Hyaluronan/mRNA-binding protein domain-containing protein (VIT_15s0021g01420) in Vitis vinifera [D7SLZ5]

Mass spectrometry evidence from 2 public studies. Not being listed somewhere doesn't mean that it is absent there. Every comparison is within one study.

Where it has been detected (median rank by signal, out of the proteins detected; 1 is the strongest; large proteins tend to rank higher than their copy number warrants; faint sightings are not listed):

• leaf petiole (Vitis vinifera with Grapevine red blotch virus); no. 590 of 4000 (1 study)
• berry skin (Vitis vinifera with Vitis berlandieri with Vitis riparia); no. 330 of 1000 (1 study)
• leaf petiole; no. 670 of 3900 (1 study)
• berry skin (Vitis vinifera with Vitis labrusca); no. 390 of 820 (1 study)
• leaf; no. 740 of 2900 (1 study)
• berry skin; no. 440 of 1000 (1 study)
• leaf (Vitis vinifera with Grapevine red blotch virus); no. 770 of 3000 (1 study)
• young leaf; no. 1200 of 2400 (1 study)
• young leaf (Vitis vinifera with Grapevine red blotch virus); no. 1200 of 2400 (1 study)